Title: SPAC644.09, Pyridoxal phosphate homeostasis protein, Schizosaccharomyces pombe

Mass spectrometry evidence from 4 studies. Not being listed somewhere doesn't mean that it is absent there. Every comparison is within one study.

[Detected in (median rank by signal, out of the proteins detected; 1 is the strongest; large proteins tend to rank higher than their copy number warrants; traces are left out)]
- cultured cells [#990 of 2400 (2 studies, 660 to 1300)]

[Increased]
- fission yeast p41-nmt1:slp1 cells grown in EMM; thiamine (3 h, slp1 repression) vs no thiamine (3 h): 1.8-fold (n=4)
- fission yeast p41-nmt1:slp1 cells grown in EMM; thiamine (4 h, slp1 repression) vs 0 h: 1.8-fold (n=4)
- fission yeast p41-nmt1:slp1 cells grown in EMM; thiamine (5 h, slp1 repression) vs 0 h: 1.7-fold (n=4)
- fission yeast p41-nmt1:slp1 cells grown in EMM; thiamine (6 h, slp1 repression) vs 0 h: 1.5-fold (n=4)
- culture medium of Schizosaccharomyces pombe cells grown in defined synthetic medium for 12 h; phosphate starvation for 12 h vs phosphate-replete medium: 4.6-fold (n=3)